## Escherichia coli K-12 proteome after late addition of 0.25 mM glyphosate

Glyphosate inhibits EPSP synthase, an enzyme of the shikimate pathway that bacteria use to make aromatic amino acids. In this acute exposure, 0.25 mM glyphosate was added to E. coli K-12 MG1655 cultures in glucose minimal medium after 4 hours of growth, and cells were harvested at 9 hours. Whole-cell proteins were compared with vehicle-treated controls.

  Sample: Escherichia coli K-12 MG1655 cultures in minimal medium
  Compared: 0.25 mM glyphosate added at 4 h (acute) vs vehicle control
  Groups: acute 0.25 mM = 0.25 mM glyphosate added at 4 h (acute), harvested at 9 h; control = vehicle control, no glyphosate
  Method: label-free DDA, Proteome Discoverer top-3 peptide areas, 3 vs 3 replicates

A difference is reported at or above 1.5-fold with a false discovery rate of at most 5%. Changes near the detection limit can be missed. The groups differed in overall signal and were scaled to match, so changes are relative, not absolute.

Of 692 proteins tested, 1 was higher and 1 lower in “acute 0.25 mM” than in “control”.

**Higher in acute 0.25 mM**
  rplL – Large ribosomal subunit protein bL12 [P0A7K2]	1.8x, 3/3 agree, q=0.04

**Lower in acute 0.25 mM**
  argA – Amino-acid acetyltransferase [P0A6C5]	2.6x, 3/3 agree, q=0.04

Adding the lowest dose partway through growth changed little: ribosomal protein bL12 rose and the arginine-pathway enzyme ArgA fell.